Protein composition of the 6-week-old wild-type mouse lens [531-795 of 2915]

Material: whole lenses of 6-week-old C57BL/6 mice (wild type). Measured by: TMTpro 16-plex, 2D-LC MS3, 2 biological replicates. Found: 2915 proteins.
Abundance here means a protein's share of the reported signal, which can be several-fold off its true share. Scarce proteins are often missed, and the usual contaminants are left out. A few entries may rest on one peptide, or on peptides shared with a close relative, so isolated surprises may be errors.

| rank | gene name | accession | protein | share (ppm) |
| --- | --- | --- | --- | --- |
| 531 | Gmfb | Q9CQI3 | Glia maturation factor beta | 43 |
| 532 | Gcn1 | E9PVA8 | Stalled ribosome sensor GCN1 | 43 |
| 533 | Itpa | Q9D892 | Inosine triphosphate pyrophosphatase | 43 |
| 534 | Pfn2 | Q9JJV2 | Profilin-2 | 43 |
| 535 | Ube2l3 | P68037 | Ubiquitin-conjugating enzyme E2 L3 | 43 |
| 536 | Aimp1 | P31230 | Aminoacyl tRNA synthase complex-interacting multifunctional protein 1 | 43 |
| 537 | Cnn3 | Q9DAW9 | Calponin-3 | 43 |
| 538 | Rpl27a | P14115 | Large ribosomal subunit protein uL15 | 42 |
| 539 | Vdac2 | Q60930 | Non-selective voltage-gated ion channel VDAC2 | 42 |
| 540 | Nxn | P97346 | Nucleoredoxin | 42 |
| 541 | Snx5 | Q9D8U8 | Sorting nexin-5 | 42 |
| 542 | Atxn10 | P28658 | Ataxin-10 | 41 |
| 543 | Psmd7 | P26516 | 26S proteasome non-ATPase regulatory subunit 7 | 41 |
| 544 | Nsfl1c | Q9CZ44 | NSFL1 cofactor p47 | 41 |
| 545 | Akr1e2 | Q9DCT1 | 1,5-anhydro-D-fructose reductase | 41 |
| 546 | Cox4i1 | P19783 | Cytochrome c oxidase subunit 4 isoform 1, mitochondrial | 40 |
| 547 | Dync1li1 | Q8R1Q8 | Cytoplasmic dynein 1 light intermediate chain 1 | 40 |
| 548 | Nmt1 | O70310 | Glycylpeptide N-tetradecanoyltransferase 1 | 40 |
| 549 | Mettl26 | Q9DCS2 | Methyltransferase-like 26 | 40 |
| 550 | Cpt2 | P52825 | Carnitine O-palmitoyltransferase 2, mitochondrial | 40 |
| 551 | Psmd8 | Q9CX56 | 26S proteasome non-ATPase regulatory subunit 8 | 40 |
| 552 | Cttn | Q60598 | Src substrate cortactin | 40 |
| 553 | Hprt1 | P00493 | Hypoxanthine-guanine phosphoribosyltransferase | 40 |
| 554 | Tardbp | Q921F2 | TAR DNA-binding protein 43 | 40 |
| 555 | Ubr4 | A2AN08 | E3 ubiquitin-protein ligase UBR4 | 39 |
| 556 | Spr | Q64105 | Sepiapterin reductase | 39 |
| 557 | Ephx2 | P34914 | Bifunctional epoxide hydrolase 2 | 39 |
| 558 | Bzw1 | Q9CQC6 | eIF5-mimic protein 2 | 39 |
| 559 | Cul4a | Q3TCH7 | Cullin-4A | 39 |
| 560 | Sbds | P70122 | Ribosome maturation protein SBDS | 39 |
| 561 | Chmp4b | Q9D8B3 | Charged multivesicular body protein 4b | 39 |
| 562 | Epb41l3 | Q9WV92 | Band 4.1-like protein 3 | 39 |
| 563 | Psmd5 | Q8BJY1 | 26S proteasome non-ATPase regulatory subunit 5 | 39 |
| 564 | Blvra | Q9CY64 | Biliverdin reductase A | 39 |
| 565 | Rpl26 | P61255 | Large ribosomal subunit protein uL24 | 39 |
| 566 | Mapre1 | Q61166 | Microtubule-associated protein RP/EB family member 1 | 39 |
| 567 | Cadm1 | Q8R5M8 | Cell adhesion molecule 1 | 39 |
| 568 | Cltb | Q6IRU5 | Clathrin light chain B | 39 |
| 569 | Tars1 | Q9D0R2 | Threonine--tRNA ligase 1, cytoplasmic | 39 |
| 570 | Gpx4 | O70325 | Phospholipid hydroperoxide glutathione peroxidase GPX4 | 39 |
| 571 | Cul1 | Q9WTX6 | Cullin-1 | 39 |
| 572 | Add1 | Q9QYC0 | Alpha-adducin | 39 |
| 573 | Kpna4 | O35343 | Importin subunit alpha-3 | 39 |
| 574 | Hnrnpl | Q8R081 | Heterogeneous nuclear ribonucleoprotein L | 39 |
| 575 | Gclm | O09172 | Glutamate--cysteine ligase regulatory subunit | 39 |
| 576 | Actn2 | Q9JI91 | Alpha-actinin-2 | 39 |
| 577 | Hnrnpr | Q8VHM5 | Heterogeneous nuclear ribonucleoprotein R | 39 |
| 578 | Dnaja2 | Q9QYJ0 | DnaJ homolog subfamily A member 2 | 38 |
| 579 | Hectd1 | Q69ZR2 | E3 ubiquitin-protein ligase HECTD1 | 38 |
| 580 | Adsl | P54822 | Adenylosuccinate lyase | 38 |
| 581 | St13 | Q99L47 | Hsc70-interacting protein | 38 |
| 582 | Ptpn11 | P35235 | Tyrosine-protein phosphatase non-receptor type 11 | 38 |
| 583 | Dnpep | Q9Z2W0 | Aspartyl aminopeptidase | 38 |
| 584 | Slc3a2 | P10852 | Amino acid transporter heavy chain SLC3A2 | 38 |
| 585 | Gipc1 | Q9Z0G0 | PDZ domain-containing protein GIPC1 | 38 |
| 586 | Dnajc13 | D4AFX7 | DnaJ heat shock protein family (Hsp40) member C13 | 38 |
| 587 | Chordc1 | Q9D1P4 | Cysteine and histidine-rich domain-containing protein 1 | 38 |
| 588 | Aldh3a1 | P47739 | Aldehyde dehydrogenase, dimeric NADP-preferring | 38 |
| 589 | Pak2 | Q8CIN4 | Serine/threonine-protein kinase PAK 2 | 38 |
| 590 | Vps35 | Q9EQH3 | Vacuolar protein sorting-associated protein 35 | 38 |
| 591 | Pcbp2 | Q61990 | Poly(rC)-binding protein 2 | 38 |
| 592 | Lamb1 | P02469 | Laminin subunit beta-1 | 38 |
| 593 | Hspa4l | P48722 | Heat shock 70 kDa protein 4L | 37 |
| 594 | Grhpr | Q91Z53 | Glyoxylate reductase/hydroxypyruvate reductase | 37 |
| 595 | Rtn4 | Q99P72 | Reticulon-4 | 37 |
| 596 | Snx6 | Q6P8X1 | Sorting nexin-6 | 37 |
| 597 | Nek7 | Q9ES74 | Serine/threonine-protein kinase Nek7 | 37 |
| 598 | Trim28 | Q62318 | Transcription intermediary factor 1-beta | 37 |
| 599 | Vdac1 | Q60932 | Non-selective voltage-gated ion channel VDAC1 | 37 |
| 600 | Prkaca | P05132 | cAMP-dependent protein kinase catalytic subunit alpha | 37 |
| 601 | Rilpl1 | Q9JJC6 | RILP-like protein 1 | 37 |
| 602 | Ube2v1 | Q9CZY3 | Ubiquitin-conjugating enzyme E2 variant 1 | 37 |
| 603 | Nek9 | Q8K1R7 | Serine/threonine-protein kinase Nek9 | 36 |
| 604 | Gps1 | Q99LD4 | COP9 signalosome complex subunit 1 | 36 |
| 605 | Hnrnpc | Q9Z204 | Heterogeneous nuclear ribonucleoproteins C1/C2 | 36 |
| 606 | Ca2 | P00920 | Carbonic anhydrase 2 | 36 |
| 607 | Ivns1abp | Q920Q8 | Influenza virus NS1A-binding protein homolog | 36 |
| 608 | Rps9 | Q6ZWN5 | Small ribosomal subunit protein uS4 | 36 |
| 609 | Uchl3 | Q9JKB1 | Ubiquitin carboxyl-terminal hydrolase isozyme L3 | 36 |
| 610 | Rps24 | P62849 | Small ribosomal subunit protein eS24 | 36 |
| 611 | Prmt5 | Q8CIG8 | Protein arginine N-methyltransferase 5 | 36 |
| 612 | Adk | P55264 | Adenosine kinase | 36 |
| 613 | Osbp | Q3B7Z2 | Oxysterol-binding protein 1 | 36 |
| 614 | Gja3 | Q64448 | Gap junction alpha-3 protein | 35 |
| 615 | Ndufb5 | Q9CQH3 | NADH dehydrogenase [ubiquinone] 1 beta subcomplex subunit 5, mitochondrial | 35 |
| 616 | Twf1 | Q91YR1 | Twinfilin-1 | 35 |
| 617 | Pdcd5 | P56812 | Programmed cell death protein 5 | 35 |
| 618 | Ddx19a | Q61655 | ATP-dependent RNA helicase DDX19A | 35 |
| 619 | Ptpra | P18052 | Receptor-type tyrosine-protein phosphatase alpha | 35 |
| 620 | Atp5pb | Q9CQQ7 | ATP synthase peripheral stalk subunit b, mitochondrial | 35 |
| 621 | Slc25a5 | P51881 | ADP/ATP translocase 2 | 35 |
| 622 | Strap | Q9Z1Z2 | Serine-threonine kinase receptor-associated protein | 35 |
| 623 | Atp2a2 | O55143 | Sarcoplasmic/endoplasmic reticulum calcium ATPase 2 | 35 |
| 624 | Cul5 | Q9D5V5 | Cullin-5 | 35 |
| 625 | Arcn1 | Q5XJY5 | Coatomer subunit delta | 35 |
| 626 | Tmod1 | P49813 | Tropomodulin-1 | 34 |
| 627 | Nudt16l1 | Q8VHN8 | Tudor-interacting repair regulator protein | 34 |
| 628 | Pafah1b3 | Q61205 | Platelet-activating factor acetylhydrolase IB subunit alpha1 | 34 |
| 629 | Dld | O08749 | Dihydrolipoyl dehydrogenase, mitochondrial | 34 |
| 630 | Eif2a | Q8BJW6 | Eukaryotic translation initiation factor 2A | 34 |
| 631 | Hdhd2 | Q3UGR5 | Haloacid dehalogenase-like hydrolase domain-containing protein 2 | 34 |
| 632 | Vps29 | Q9QZ88 | Vacuolar protein sorting-associated protein 29 | 34 |
| 633 | Pcbd1 | P61458 | Pterin-4-alpha-carbinolamine dehydratase | 34 |
| 634 | Farsa | Q8C0C7 | Phenylalanine--tRNA ligase alpha subunit | 34 |
| 635 | Idi1 | P58044 | Isopentenyl-diphosphate Delta-isomerase 1 | 34 |
| 636 | Pafah1b1 | P63005 | Platelet-activating factor acetylhydrolase IB subunit beta | 33 |
| 637 | Cyb5r3 | Q9DCN2 | NADH-cytochrome b5 reductase 3 | 33 |
| 638 | Stmn1 | P54227 | Stathmin | 33 |
| 639 | Adprh | P54923 | ADP-ribosylhydrolase ARH1 | 33 |
| 640 | Nit2 | Q9JHW2 | Omega-amidase NIT2 | 33 |
| 641 | Eif3g | Q9Z1D1 | Eukaryotic translation initiation factor 3 subunit G | 33 |
| 642 | Ppp1r7 | Q3UM45 | Protein phosphatase 1 regulatory subunit 7 | 33 |
| 643 | Wars1 | P32921 | Tryptophan--tRNA ligase, cytoplasmic | 33 |
| 644 | Naxd | Q9CZ42 | ATP-dependent (S)-NAD(P)H-hydrate dehydratase | 33 |
| 645 | Rbp1 | Q00915 | Retinol-binding protein 1 | 33 |
| 646 | Smco3 | Q8BQM7 | Single-pass membrane and coiled-coil domain-containing protein 3 | 33 |
| 647 | Ptges3 | Q9R0Q7 | Prostaglandin E synthase 3 | 33 |
| 648 | Elob | P62869 | Elongin-B | 32 |
| 649 | Pitrm1 | Q8K411 | Presequence protease, mitochondrial | 32 |
| 650 | Hmgb1 | P63158 | High mobility group protein B1 | 32 |
| 651 | Nop56 | Q9D6Z1 | Nucleolar protein 56 | 32 |
| 652 | Rragc | Q99K70 | Ras-related GTP-binding protein C | 32 |
| 653 | H1-5 | P43276 | Histone H1.5 | 32 |
| 654 | Pura | P42669 | Transcriptional activator protein Pur-alpha | 32 |
| 655 | Cbx3 | P23198 | Chromobox protein homolog 3 | 32 |
| 656 | Camk2d | Q6PHZ2 | Calcium/calmodulin-dependent protein kinase type II subunit delta | 32 |
| 657 | Rho | P15409 | Rhodopsin | 32 |
| 658 | Dpp3 | Q99KK7 | Dipeptidyl peptidase 3 | 32 |
| 659 | Lctl | Q8K1F9 | Lactase-like protein | 32 |
| 660 | Rpl32 | P62911 | Large ribosomal subunit protein eL32 | 32 |
| 661 | Cdv3 | Q4VAA2 | Protein CDV3 | 32 |
| 662 | Rexo2 | Q9D8S4 | Oligoribonuclease, mitochondrial | 32 |
| 663 | Cald1 | E9QA15 | Caldesmon 1 | 32 |
| 664 | Gbf1 | Q6DFZ1 | Golgi-specific brefeldin A-resistance guanine nucleotide exchange factor 1 | 31 |
| 665 | Cfl2 | P45591 | Cofilin-2 | 31 |
| 666 | Tkfc | Q8VC30 | Triokinase/FMN cyclase | 31 |
| 667 | Uso1 | Q9Z1Z0 | General vesicular transport factor p115 | 31 |
| 668 | Macroh2a1 | Q9QZQ8 | Core histone macro-H2A.1 | 31 |
| 669 | Dynll1 | P63168 | Dynein light chain 1, cytoplasmic | 31 |
| 670 | Ufc1 | Q9CR09 | Ubiquitin-fold modifier-conjugating enzyme 1 | 31 |
| 671 | Ndufs7 | Q9DC70 | NADH dehydrogenase [ubiquinone] iron-sulfur protein 7, mitochondrial | 31 |
| 672 | Skp1 | Q9WTX5 | S-phase kinase-associated protein 1 | 31 |
| 673 | Ddx3x | Q62167 | ATP-dependent RNA helicase DDX3X | 31 |
| 674 | Rab7a | P51150 | Ras-related protein Rab-7a | 31 |
| 675 | Tpm3-rs7 | D3Z2H9 | Tropomyosin 3, related sequence 7 | 31 |
| 676 | Mgarp | Q8VI64 | Protein MGARP | 31 |
| 677 | Grb2 | Q60631 | Growth factor receptor-bound protein 2 | 31 |
| 678 | Rab11a | P62492 | Ras-related protein Rab-11A | 30 |
| 679 | Rab1a | P62821 | Ras-related protein Rab-1A | 30 |
| 680 | Septin7 | O55131 | Septin-7 | 30 |
| 681 | Rpl29 | P47915 | Large ribosomal subunit protein eL29 | 30 |
| 682 | Eif4g2 | Q62448 | Eukaryotic translation initiation factor 4 gamma 2 | 30 |
| 683 | Myl6 | Q60605 | Myosin light polypeptide 6 | 30 |
| 684 | Ak1 | Q9R0Y5 | Adenylate kinase isoenzyme 1 | 30 |
| 685 | Hip1 | Q8VD75 | Huntingtin-interacting protein 1 | 30 |
| 686 | Rps21 | Q9CQR2 | Small ribosomal subunit protein eS21 | 30 |
| 687 | Sec31a | Q3UPL0 | Protein transport protein Sec31A | 30 |
| 688 | Dnase2b | Q9QY48 | Deoxyribonuclease-2-beta | 30 |
| 689 | Ube2m | P61082 | NEDD8-conjugating enzyme Ubc12 | 30 |
| 690 | Ccdc25 | Q78PG9 | Coiled-coil domain-containing protein 25 | 30 |
| 691 | Xpnpep1 | Q6P1B1 | Xaa-Pro aminopeptidase 1 | 30 |
| 692 | Fhl1 | P97447 | Four and a half LIM domains protein 1 | 30 |
| 693 | Serpinb6 | Q60854 | Serpin B6 | 30 |
| 694 | Txnl1 | Q8CDN6 | Thioredoxin-like protein 1 | 30 |
| 695 | Phpt1 | Q9DAK9 | 14 kDa phosphohistidine phosphatase | 30 |
| 696 | Fh | P97807 | Fumarate hydratase, mitochondrial | 30 |
| 697 | Ndufa11 | Q9D8B4 | NADH dehydrogenase [ubiquinone] 1 alpha subcomplex subunit 11 | 29 |
| 698 | Efhd2 | Q9D8Y0 | EF-hand domain-containing protein D2 | 29 |
| 699 | Ptpru | B1AUH1 | Receptor-type tyrosine-protein phosphatase U | 29 |
| 700 | Asrgl1 | Q8C0M9 | Isoaspartyl peptidase/L-asparaginase | 29 |
| 701 | Iqsec1 | Q8R0S2 | IQ motif and SEC7 domain-containing protein 1 | 29 |
| 702 | Rpn1 | Q91YQ5 | Dolichyl-diphosphooligosaccharide--protein glycosyltransferase subunit 1 | 29 |
| 703 | P4ha1 | Q60715 | Prolyl 4-hydroxylase subunit alpha-1 | 29 |
| 704 | Get3 | O54984 | ATPase GET3 | 29 |
| 705 | Prmt1 | Q9JIF0 | Protein arginine N-methyltransferase 1 | 29 |
| 706 | Wipi2 | Q80W47 | WD repeat domain phosphoinositide-interacting protein 2 | 29 |
| 707 | Eif3f | Q9DCH4 | Eukaryotic translation initiation factor 3 subunit F | 29 |
| 708 | Dis3l2 | Q8CI75 | DIS3-like exonuclease 2 | 29 |
| 709 | Ckap4 | Q8BMK4 | Cytoskeleton-associated protein 4 | 28 |
| 710 | Aco2 | Q99KI0 | Aconitate hydratase, mitochondrial | 28 |
| 711 | Niban2 | Q8R1F1 | Protein Niban 2 | 28 |
| 712 | Ablim1 | Q8K4G5 | Actin-binding LIM protein 1 | 28 |
| 713 | Sfpq | Q8VIJ6 | Splicing factor, proline- and glutamine-rich | 28 |
| 714 | Ttn | A2ASS6 | Titin | 28 |
| 715 | Bcap31 | Q61335 | B-cell receptor-associated protein 31 | 28 |
| 716 | Ldhb | P16125 | L-lactate dehydrogenase B chain | 28 |
| 717 | Cstb | Q62426 | Cystatin-B | 28 |
| 718 | Lamc1 | P02468 | Laminin subunit gamma-1 | 28 |
| 719 | Uba3 | Q8C878 | NEDD8-activating enzyme E1 catalytic subunit | 28 |
| 720 | S100a4 | P07091 | Protein S100-A4 | 27 |
| 721 | Atp13a1 | Q9EPE9 | Endoplasmic reticulum transmembrane helix translocase | 27 |
| 722 | Iqgap1 | Q9JKF1 | Ras GTPase-activating-like protein IQGAP1 | 27 |
| 723 | Rpl22 | P67984 | Large ribosomal subunit protein eL22 | 27 |
| 724 | H3-5 | P02301 | Histone H3.3C | 27 |
| 725 | Ap1g1 | P22892 | AP-1 complex subunit gamma-1 | 27 |
| 726 | Arf4 | P61750 | ADP-ribosylation factor 4 | 27 |
| 727 | Cs | Q9CZU6 | Citrate synthase, mitochondrial | 27 |
| 728 | Nutf2 | P61971 | Nuclear transport factor 2 | 27 |
| 729 | Ddah2 | Q99LD8 | Putative hydrolase DDAH2 | 27 |
| 730 | Q91V76 | Q91V76 | Ester hydrolase C11orf54 homolog | 27 |
| 731 | Crk | Q64010 | Adapter molecule crk | 27 |
| 732 | Rap1b | Q99JI6 | Ras-related protein Rap-1b | 27 |
| 733 | Sms | P97355 | Spermine synthase | 27 |
| 734 | Hadha | Q8BMS1 | Trifunctional enzyme subunit alpha, mitochondrial | 27 |
| 735 | Fscn1 | Q61553 | Fascin | 27 |
| 736 | Atp5mg | Q9CPQ8 | ATP synthase F(0) complex subunit g, mitochondrial | 27 |
| 737 | Tpm1 | P58771 | Tropomyosin alpha-1 chain | 27 |
| 738 | Epha2 | Q03145 | Ephrin type-A receptor 2 | 27 |
| 739 | Rps26 | P62855 | Small ribosomal subunit protein eS26 | 27 |
| 740 | Ipo4 | Q8VI75 | Importin-4 | 27 |
| 741 | Vdac3 | Q60931 | Non-selective voltage-gated ion channel VDAC3 | 27 |
| 742 | Phb1 | P67778 | Prohibitin 1 | 27 |
| 743 | Srm | Q64674 | Spermidine synthase | 26 |
| 744 | Ctsd | P18242 | Cathepsin D | 26 |
| 745 | Cmpk1 | Q9DBP5 | UMP-CMP kinase | 26 |
| 746 | Actr10 | Q9QZB7 | Actin-related protein 10 | 26 |
| 747 | Copg1 | Q9QZE5 | Coatomer subunit gamma-1 | 26 |
| 748 | Ppp2r2a | Q6P1F6 | Serine/threonine-protein phosphatase 2A 55 kDa regulatory subunit B alpha isoform | 26 |
| 749 | Ehd1 | Q9WVK4 | EH domain-containing protein 1 | 26 |
| 750 | Gsta4 | P24472 | Glutathione S-transferase A4 | 26 |
| 751 | Coro1b | Q9WUM3 | Coronin-1B | 26 |
| 752 | Eloc | P83940 | Elongin-C | 26 |
| 753 | Tsnax | Q9QZE7 | Translin-associated protein X | 26 |
| 754 | Tsg101 | Q61187 | Tumor susceptibility gene 101 protein | 26 |
| 755 | Cryzl1 | Q921W4 | Quinone oxidoreductase-like protein 1 | 26 |
| 756 | Nrdc | Q8BHG1 | Nardilysin | 26 |
| 757 | Ptpa | P58389 | Serine/threonine-protein phosphatase 2A activator | 26 |
| 758 | Nisch | Q80TM9 | Nischarin | 26 |
| 759 | Hyou1 | Q9JKR6 | Hypoxia up-regulated protein 1 | 26 |
| 760 | Got1 | P05201 | Aspartate aminotransferase, cytoplasmic | 26 |
| 761 | Zbtb8os | Q505B7 | Protein archease | 26 |
| 762 | Hnrnpa3 | Q8BG05 | Heterogeneous nuclear ribonucleoprotein A3 | 26 |
| 763 | Apex1 | P28352 | DNA repair nuclease/redox regulator APEX1 | 26 |
| 764 | Cad | B2RQC6 | Multifunctional protein CAD | 26 |
| 765 | Apip | Q9WVQ5 | Methylthioribulose-1-phosphate dehydratase | 26 |
| 766 | Pnp | P23492 | Purine nucleoside phosphorylase | 25 |
| 767 | Pdlim5 | Q8CI51 | PDZ and LIM domain protein 5 | 25 |
| 768 | Dhx9 | O70133 | ATP-dependent RNA helicase A | 25 |
| 769 | Rrbp1 | Q99PL5 | Ribosome-binding protein 1 | 25 |
| 770 | Sh3glb2 | Q8R3V5 | Endophilin-B2 | 25 |
| 771 | Flot1 | O08917 | Flotillin-1 | 25 |
| 772 | Pon2 | Q62086 | Serum paraoxonase/arylesterase 2 | 25 |
| 773 | Ppl | Q9R269 | Periplakin | 25 |
| 774 | Rcn1 | Q05186 | Reticulocalbin-1 | 25 |
| 775 | Psmb6 | Q60692 | Proteasome subunit beta type-6 | 25 |
| 776 | Clic1 | Q9Z1Q5 | Chloride intracellular channel protein 1 | 25 |
| 777 | Rbm24 | D3Z4I3 | RNA-binding protein 24 | 25 |
| 778 | Hdlbp | Q8VDJ3 | Vigilin | 25 |
| 779 | Hnrnpa1 | P49312 | Heterogeneous nuclear ribonucleoprotein A1 | 25 |
| 780 | Ppp2ca | P63330 | Serine/threonine-protein phosphatase 2A catalytic subunit alpha isoform | 25 |
| 781 | Trappc3 | O55013 | Trafficking protein particle complex subunit 3 | 25 |
| 782 | Ykt6 | Q9CQW1 | Synaptobrevin homolog YKT6 | 25 |
| 783 | Gpx1 | P11352 | Glutathione peroxidase 1 | 25 |
| 784 | Igbp1 | Q61249 | Immunoglobulin-binding protein 1 | 25 |
| 785 | Ddx39b | Q9Z1N5 | Spliceosome RNA helicase Ddx39b | 25 |
| 786 | Usp14 | Q9JMA1 | Ubiquitin carboxyl-terminal hydrolase 14 | 24 |
| 787 | Acyp2 | P56375 | Acylphosphatase-2 | 24 |
| 788 | Gfpt1 | P47856 | Glutamine--fructose-6-phosphate aminotransferase [isomerizing] 1 | 24 |
| 789 | Top2b | Q64511 | DNA topoisomerase 2-beta | 24 |
| 790 | Ilf2 | Q9CXY6 | Interleukin enhancer-binding factor 2 | 24 |
| 791 | Lima1 | Q9ERG0 | LIM domain and actin-binding protein 1 | 24 |
| 792 | Wbp2 | P97765 | WW domain-binding protein 2 | 24 |
| 793 | Psmd9 | Q9CR00 | 26S proteasome non-ATPase regulatory subunit 9 | 24 |
| 794 | Ndufa4 | Q62425 | Cytochrome c oxidase subunit NDUFA4 | 24 |
| 795 | Vbp1 | P61759 | Prefoldin subunit 3 | 24 |